## Polar metabolites in serum from people with secondary progressive multiple sclerosis at the start of a pre-transplant run-in (positive-ion LC-MS)

Serum was collected from adults with secondary progressive multiple sclerosis at the start of a three-month run-in period. The run-in preceded an intracerebroventricular transplant of foetal allogeneic neural stem cells given under immunosuppression, so these samples were taken before any trial treatment. Small polar molecules were extracted with cold organic solvent and measured by reversed-phase liquid chromatography–mass spectrometry in positive-ion mode.

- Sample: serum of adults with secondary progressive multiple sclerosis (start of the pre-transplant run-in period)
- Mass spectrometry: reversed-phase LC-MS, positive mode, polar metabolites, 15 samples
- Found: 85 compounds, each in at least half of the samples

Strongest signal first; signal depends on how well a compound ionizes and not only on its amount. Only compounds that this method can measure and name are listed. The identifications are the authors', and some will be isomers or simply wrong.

compound	seen_in
Tryptophan	15/15
CAR 2:0	15/15
Carnitine	15/15
Valine	15/15
Leucine or Isoleucine	15/15
Proline	15/15
Choline	15/15
Phenylalanine	15/15
CAR 10:0	15/15
CDP-choline	15/15
Tyrosine	15/15
Bilirubin	15/15
Creatine	15/15
Creatinine	15/15
Lysine	15/15
Glutamine	15/15
CAR 10:1	15/15
Arginine	15/15
CAR 14:1	15/15
CAR 8:0	15/15
Methionine	15/15
CAR 12:0	15/15
CAR 3:0	15/15
CAR 5:0	15/15
CAR 18:1	15/15
Alanine	15/15
CAR 12:1	15/15
Acetylcholine	15/15
CAR 16:0	15/15
CAR 18:2	15/15
5-Oxoproline	15/15
Adenosine	15/15
Hypoxanthine	15/15
Ornithine	15/15
Dimethylglycine	15/15
CAR 16:1	15/15
Serotonin	15/15
CAR 6:0	15/15
CAR 14:0	15/15
5,6-Dihydrothymine	15/15
CAR 4:0	15/15
Citrulline	15/15
Allantoic acid	15/15
Inosine	15/15
Anthranilic acid	15/15
gamma-Oxalocrotonic acid	15/15
CAR 4:0;OH	15/15
Biliverdin	15/15
Glutamic acid	15/15
Methionine sulfoxide	15/15
trans-4-Hydroxyproline	15/15
Guanosine	15/15
CAR 8:1	15/15
Kynurenine	15/15
gamma-Glutamylglutamine	15/15
Taurine	15/15
N-Acetylornithine	15/15
Guanine	15/15
CAR 18:0	15/15
gamma-Glutamylalanine	15/15
Maltotriose	15/15
Guanidoacetic acid	15/15
Asparagine	15/15
CAR 5:1	15/15
4-Acetamidobutanoic acid	15/15
CAR 5:0;O	15/15
Homocysteine	15/15
CAR 20:4	15/15
AMP	14/15
Xanthine	15/15
Nicotinamide	15/15
GMP	14/15
4-Pyridoxic acid	15/15
Spermidine	15/15
gamma-Glutamyl-gamma-aminobutyric acid	15/15
Pantetheine	11/15
5,6-Dihydrouracil	15/15
Picolinic acid	15/15
IDP	12/15
Pyridoxal	15/15
Spermine	15/15
2-Oxoarginine	15/15
Glucosamine 1-phosphate	15/15
Glutathione	11/15
2-Oxoglutaramic acid	15/15

Amino acids and the carnitine pool stand out, with tryptophan, free carnitine and acetylcarnitine (CAR 2:0) highest, followed by valine, leucine/isoleucine and proline. A long series of acylcarnitines from short to long chains is detected, reflecting fatty acid transport into mitochondria. Signal intensity in electrospray depends on how well each compound ionizes, so the order is not a direct ranking of concentrations.